Tango6 – Transport and golgi organization 6 homolog, Rattus norvegicus [A0ABK0LEU6]

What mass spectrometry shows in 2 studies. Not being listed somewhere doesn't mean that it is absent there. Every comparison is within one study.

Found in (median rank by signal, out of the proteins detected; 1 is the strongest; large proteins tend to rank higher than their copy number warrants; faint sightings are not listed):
heart primordium — #4500 of 7200 (1 study)
INS-1E cells — #6400 of 10000 (1 study)

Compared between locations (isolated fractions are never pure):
cytoplasm vs total lysate, in Rattus norvegicus INS-1E cells: 1.9-fold higher (n=3)